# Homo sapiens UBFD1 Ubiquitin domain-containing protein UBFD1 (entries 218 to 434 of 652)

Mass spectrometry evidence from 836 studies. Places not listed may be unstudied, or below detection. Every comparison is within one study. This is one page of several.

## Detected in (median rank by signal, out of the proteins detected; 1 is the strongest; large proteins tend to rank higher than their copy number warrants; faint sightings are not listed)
H226 cells; rank 1500 of 3100 (1 study)
Patu-T cells; rank 1400 of 2800 (1 study)
fibroblasts (Homo sapiens with Human betaherpesvirus 5); rank 2300 of 6900 (1 study)
HEK293 cells; rank 2200 of 6500 (40 studies, middle half 1500 to 2700)
HepAD38 cells; rank 1800 of 4400 (1 study)
GSC456 glioblastoma stem cells; rank 2300 of 7000 (1 study)
Ramos cells; rank 2200 of 6600 (3 studies, 1100 to 3200)
SQ20B cells; rank 1600 of 3200 (1 study)
T24 cells; rank 2400 of 7700 (2 studies, 2400 to 2500)
osteosarcoma cells; rank 2300 of 7100 (1 study)
induced pluripotent stem cells; rank 2400 of 7700 (15 studies, middle half 1800 to 3200)
OCI-Ly1 cells; rank 2500 of 7900 (1 study)
hTERT RPE-1 cells; rank 2500 of 7800 (2 studies, 1600 to 3300)
CD34+ hematopoietic stem/progenitor cells; rank 2300 of 7000 (1 study)
MV4-11 cells; rank 2200 of 6300 (6 studies, 1300 to 3700)
PANC-1 and stellate cell co-culture; rank 1300 of 2200 (1 study)
PC-3 cells; rank 2200 of 6400 (9 studies, middle half 1500 to 2300)
WPMY-1 cells; rank 1500 of 3100 (1 study)
NUGC cells; rank 1300 of 2200 (1 study)
breast tumor; rank 1900 of 4500 (4 studies, 770 to 3100)
A-498 cells; rank 2400 of 7400 (1 study)
A673 cells; rank 2200 of 5900 (2 studies, 1800 to 2600)
substantia nigra; rank 2000 of 5200 (1 study)
HPB-ALL cells; rank 1600 of 3200 (1 study)
U251 cells; rank 2300 of 6600 (2 studies, 1600 to 3000)
myoblasts; rank 1500 of 2700 (2 studies, 1300 to 1600)
medulloblastoma; rank 2500 of 7700 (2 studies, 1700 to 3200)
iPSC-derived neuronal cells; rank 2500 of 7600 (1 study)
MDA-MB-415 cells; rank 1800 of 4000 (1 study)
cytotrophoblast progenitor cells; rank 1500 of 2900 (1 study)
SiHa cells (Homo sapiens with Human papillomavirus type 16); rank 1800 of 3900 (1 study)
tumor interstitial fluid; rank 1300 of 2200 (1 study)
AC16 cells (Homo sapiens with Severe acute respiratory syndrome coronavirus 2); rank 1900 of 4400 (1 study)
A549 cells (Homo sapiens with Simian adenovirus Y25 with Severe acute respiratory syndrome coronavirus 2); rank 2300 of 6400 (1 study)
diffuse intrinsic pontine glioma cells; rank 1500 of 2600 (1 study)
bone marrow mesenchymal stromal cells; rank 2200 of 5800 (1 study)
MCF10A cells; rank 2400 of 7300 (4 studies, 2400 to 2600)
middle temporal gyrus; rank 1600 of 3200 (1 study)
dermal fibroblasts; rank 2200 of 5700 (8 studies, middle half 1600 to 2500)
skin fibroblasts; rank 1900 of 4500 (6 studies, 1000 to 2300)
cultured cancer cells; rank 2600 of 8300 (1 study)
THP-1 cells; rank 2300 of 6100 (8 studies, middle half 2200 to 3300)
kidney tubular epithelial cells; rank 2800 of 9200 (1 study)
BJ-5ta cells; rank 2300 of 6400 (1 study)
prefrontal cortex; rank 2700 of 8500 (1 study)
iPSC-derived podocytes; rank 1700 of 3400 (1 study)
VCaP cells; rank 2300 of 6300 (2 studies, 2100 to 2500)
cardiac fibroblasts; rank 1700 of 3200 (2 studies, 1600 to 1700)
22Rv1 cells; rank 2200 of 5600 (6 studies, 770 to 3100)
RD cells (Homo sapiens with Enterovirus A71); rank 1500 of 2600 (1 study)
AML cells; rank 2200 of 5700 (3 studies, 1600 to 2800)
AC16 cells; rank 2400 of 6500 (2 studies, 1900 to 2800)
BT-20 cells; rank 2300 of 6000 (2 studies, 2100 to 2400)
mature monocyte-derived dendritic cells; rank 1800 of 3800 (1 study)
osteoblasts; rank 2500 of 7100 (1 study)
giant cell tumor of bone cells; rank 2500 of 7000 (1 study)
NCI-H2030 cells; rank 2200 of 5600 (2 studies, 1600 to 2800)
HEK293A cells; rank 2000 of 4400 (1 study)
soleus muscle; rank 2000 of 4700 (2 studies, 1700 to 2400)
KBM-7 cells; rank 2600 of 7500 (1 study)
coronary artery smooth muscle cells; rank 1800 of 3600 (2 studies)
MKL-1 cells (Homo sapiens with Merkel cell polyomavirus); rank 1900 of 3900 (1 study)
MD55A3 cells; rank 2600 of 7700 (1 study)
HCT116 cells; rank 2300 of 6000 (23 studies, middle half 1800 to 2500)
SUM159PT cells; rank 2300 of 6000 (4 studies, 1100 to 3000)
monocyte-derived mature dendritic cells; rank 1900 of 3900 (1 study)
pancreatic duct-like organoids; rank 2200 of 5200 (2 studies, 1600 to 2800)
Caco-2 cells; rank 2200 of 5200 (5 studies, 850 to 2900)
colon; rank 2100 of 4800 (3 studies, 1800 to 2400)
ovarian tumor; rank 2600 of 7300 (3 studies, 2100 to 3100)
RERF-LC-KJ cells; rank 1700 of 3300 (1 study)
SK-N-SH cells (Homo sapiens with Japanese encephalitis virus); rank 1700 of 3200 (1 study)
SK-N-SH cells (Homo sapiens with West Nile virus); rank 1700 of 3200 (1 study)
RPE1 cells; rank 2100 of 4600 (3 studies, 2000 to 2900)
ABC-1 cells; rank 1800 of 3300 (1 study)
skeletal muscle myotubes; rank 1800 of 3300 (1 study)
myoblasts (Homo sapiens with Zika virus); rank 1800 of 3300 (1 study)
WaGa cells (Homo sapiens with Merkel cell polyomavirus); rank 2000 of 4200 (1 study)
white matter; rank 2600 of 6900 (1 study)
hepatocyte-like cells; rank 1800 of 3300 (1 study)
valve interstitial cells; rank 2700 of 7600 (1 study)
BJ fibroblasts; rank 1500 of 2500 (1 study)
iPSC-derived retinal pigment epithelium; rank 2700 of 7600 (1 study)
LGG275 astrocytoma cells; rank 2300 of 5300 (1 study)
synovial membrane; rank 2600 of 7000 (1 study)
cerebral cortex; rank 2500 of 6200 (2 studies, 2300 to 2700)
colorectal cancer organoids; rank 2500 of 6300 (2 studies, 1600 to 3400)
mature monocyte-derived dendritic cells (Homo sapiens with human herpesvirus 2); rank 1900 of 3800 (1 study)
exocrine pancreas; rank 2400 of 5800 (2 studies, 1400 to 3400)
H4 cells; rank 2200 of 5100 (1 study)
DLD-1 cells; rank 2600 of 6600 (5 studies, 1800 to 2700)
HD-MB03 cells; rank 2100 of 4300 (2 studies, 1700 to 2400)
epidermis of skin equivalent; rank 1900 of 3700 (1 study)
kidney organoids; rank 2000 of 3800 (2 studies, 1700 to 2200)
AGS cells; rank 2300 of 5300 (3 studies, 2100 to 2400)
HL-60 cells; rank 2400 of 5700 (3 studies, 1900 to 3500)
cortical organoids; rank 2200 of 4800 (3 studies, 1900 to 2400)
meibomian gland carcinoma cells; rank 2000 of 3800 (1 study)
RKO cells; rank 2500 of 5900 (7 studies, 1600 to 3000)
adipocytes; rank 1800 of 3000 (1 study)
frontal cortex; rank 2400 of 5500 (2 studies, 2000 to 2800)
NIH:OVCAR-3 cells; rank 2300 of 4900 (1 study)
A431/CCKBR cells; rank 1900 of 3500 (1 study)
T2 cells; rank 2200 of 4700 (1 study)
stratum corneum; rank 1900 of 3500 (1 study)
IMR-32 cells; rank 1800 of 3200 (1 study)
MEL202 R625G-DEG cells; rank 2900 of 7900 (1 study)
MO3.13 cells; rank 1800 of 3200 (1 study)
nasal mucosa; rank 2100 of 4000 (1 study)
WI-38 cells; rank 1700 of 2500 (1 study)
IGROV1 cells; rank 2400 of 5200 (1 study)
HaCaT cells; rank 2800 of 7100 (4 studies, 1700 to 3100)
SK-N-SH cells; rank 1900 of 3300 (1 study)
SW480 and SW620 cells; rank 2000 of 3700 (1 study)
AsPC-1 cells; rank 2400 of 5300 (2 studies, 2200 to 2700)
tear fluid; rank 1800 of 3100 (2 studies, 1700 to 2000)
Hs 578T cells; rank 2500 of 5600 (2 studies, 1500 to 3500)
RPTEC/TERT1 cells; rank 2100 of 4000 (1 study)
SET-2 cells; rank 2600 of 5900 (1 study)
LS1034 cells; rank 3000 of 7900 (1 study)
U-937 cells; rank 2600 of 6100 (4 studies, 1600 to 3500)
SaOS-2 cells; rank 2800 of 7000 (1 study)
monocyte-derived mature dendritic cells (Homo sapiens with Human alphaherpesvirus 1); rank 2100 of 3900 (1 study)
A549-ACE2 cells; rank 2600 of 5700 (3 studies, 660 to 3100)
cervical squamous cell carcinoma cells; rank 2700 of 6300 (1 study)
internal thoracic artery endothelial cells; rank 1900 of 3000 (1 study)
keratinocytes; rank 2300 of 4500 (2 studies, 2000 to 2600)
H9 embryonic stem cells; rank 2300 of 4600 (1 study)
HMC3 cells; rank 3100 of 8100 (2 studies, 2600 to 3500)
urinary bladder; rank 2300 of 4600 (1 study)
bone marrow mesenchymal progenitor cells; rank 2000 of 3500 (1 study)
MDA-MB-231 cells; rank 2600 of 5700 (18 studies, middle half 2200 to 2900)
U2OS cells; rank 2800 of 6700 (12 studies, middle half 2200 to 3200)
THP-1 macrophages (Homo sapiens with Vaccinia virus); rank 2900 of 7200 (1 study)
A549-ACE2 cells (Homo sapiens with Severe acute respiratory syndrome coronavirus 2); rank 2600 of 5700 (3 studies, 750 to 2900)
SK-OV-3 cells; rank 2200 of 3900 (3 studies, 540 to 2500)
MIA PaCa-2 cells; rank 2700 of 6100 (8 studies, middle half 2000 to 3300)
SUP-T1 cells; rank 1800 of 2700 (2 studies, 1500 to 2100)
PeTa cells; rank 2100 of 3700 (1 study)
HK-2 cells (Homo sapiens with Severe acute respiratory syndrome coronavirus 2); rank 2300 of 4300 (1 study)
QBI-293 cells; rank 2900 of 7000 (1 study)
OVSAHO cells; rank 2400 of 5000 (1 study)
TIG-3 cells; rank 2800 of 6700 (1 study)
liver; rank 2900 of 7000 (3 studies, 2800 to 4000)
PL45 cells; rank 1700 of 2500 (1 study)
NCI-H1568 cells; rank 3000 of 7200 (1 study)
Huh-7 Lunet cells; rank 1800 of 2700 (1 study)
ES-2 cells; rank 2400 of 4800 (1 study)
cancer-associated fibroblasts; rank 2900 of 6700 (2 studies, 1900 to 3900)
THP-1 macrophages; rank 2600 of 5500 (5 studies, 1800 to 3100)
CaOV3 cells; rank 2500 of 5000 (1 study)
melanoma; rank 3000 of 7400 (2 studies, 1800 to 4300)
astrocytes (Homo sapiens with Severe acute respiratory syndrome coronavirus 2); rank 2600 of 5600 (1 study)
monocyte-derived mature dendritic cells (Homo sapiens with Human alphaherpesvirus 2); rank 2200 of 3900 (1 study)
HMEC-1 cells; rank 2000 of 3300 (1 study)
CHLA-266 cells; rank 1800 of 2700 (1 study)
mature monocyte-derived dendritic cells (Homo sapiens with human herpesvirus 1); rank 2200 of 3800 (1 study)
dorsolateral prefrontal cortex; rank 1900 of 2800 (1 study)
HFF-1 cells; rank 2600 of 5400 (3 studies, 1300 to 2900)
NCI-H838 cells; rank 2000 of 3100 (1 study)
endothelial cells; rank 2300 of 4300 (1 study)
Huh7 xenograft tumor (Homo sapiens with Mus musculus); rank 2400 of 4400 (1 study)
SK-N-BE(2)-C cells; rank 2500 of 4700 (1 study)
Ewing sarcoma cells; rank 3100 of 7300 (1 study)
teratoma; rank 2100 of 3400 (1 study)
heart left ventricle; rank 3000 of 6800 (2 studies, 2900 to 3000)
medulloblastoma tumor; rank 3300 of 8300 (1 study)
HFFF-TERT fibroblasts (Homo sapiens with human cytomegalovirus); rank 2700 of 5800 (1 study)
lung adenocarcinoma cells; rank 3000 of 7100 (2 studies, 2800 to 3300)
D283 Med cells; rank 3500 of 9600 (1 study)
TEX cells; rank 3000 of 6800 (1 study)
cardiac organoids; rank 2900 of 6600 (1 study)
trophoblast stem cells; rank 2600 of 5200 (2 studies, 2300 to 3000)
pancreatic stellate cells; rank 2400 of 4200 (1 study)
T cells; rank 2300 of 4100 (2 studies, 1700 to 2900)
NCI-H929 cells; rank 3400 of 8500 (1 study)
myocardium; rank 2800 of 6000 (1 study)
neuroepithelial stem cells; rank 2100 of 3200 (1 study)
adrenal gland; rank 3100 of 6900 (2 studies, 2900 to 3200)
P12-ICHIKAWA cells; rank 2100 of 3300 (1 study)
pleura; rank 2800 of 5500 (1 study)
MDA-MB-468 cells; rank 3000 of 6700 (3 studies, 2100 to 4700)
GAMG cells; rank 3100 of 7000 (2 studies, 2500 to 3700)
UPMM3 cells; rank 2100 of 3200 (1 study)
astrocytes (Homo sapiens with Human immunodeficiency virus 1 with Severe acute respiratory syndrome coronavirus 2); rank 2800 of 5600 (1 study)
astrocytes; rank 2800 of 5600 (1 study)
heart; rank 2400 of 4200 (1 study)
Kasumi-1 cells; rank 2500 of 4500 (3 studies, 2400 to 3900)
LOUCY cells; rank 2300 of 3600 (1 study)
HEL cells; rank 2800 of 5500 (1 study)
SW1463 cells; rank 3500 of 8600 (1 study)
KARPAS-45 cells; rank 2200 of 3400 (1 study)
GP2d cells; rank 3000 of 6200 (1 study)
glioblastoma stem cells; rank 2200 of 3400 (1 study)
dermal lymphatic endothelial cells; rank 2600 of 4600 (1 study)
gastric cancer cell lines; rank 3300 of 7500 (1 study)
KM12L4a cells; rank 2800 of 5600 (1 study)
MOLT-4 cells; rank 3000 of 6100 (1 study)
brainstem organoids; rank 2100 of 3000 (1 study)
organotypic epidermis; rank 3100 of 6700 (1 study)
pancreatic tumor; rank 3500 of 8200 (2 studies, 3400 to 3600)
skin organoid epidermis; rank 3200 of 7100 (1 study)
head and neck squamous cell carcinoma tumor; rank 3700 of 9200 (1 study)
SD-1 cells; rank 2900 of 5700 (1 study)
143B cells; rank 2600 of 4500 (1 study)
dental pulp stem cells; rank 2500 of 4400 (1 study)
UT-7 cells; rank 3000 of 5900 (1 study)
urothelial cells; rank 3400 of 7500 (1 study)
bronchial epithelial cells; rank 2400 of 3700 (1 study)
JHOC-5 cells; rank 3200 of 6900 (2 studies, 2400 to 4100)
TT cells; rank 3500 of 8100 (1 study)
liver metastasis; rank 3300 of 7000 (1 study)
NCI-H23 cells; rank 3100 of 6100 (2 studies, 2300 to 3800)
H4 neuroglioma cells; rank 2300 of 3500 (1 study)
urothelial cells (Homo sapiens with BK polyomavirus); rank 3400 of 7500 (1 study)
OVCAR-8 cells; rank 3100 of 6300 (2 studies, 3000 to 3300)
SK-MEL-2 cells; rank 3200 of 6600 (1 study)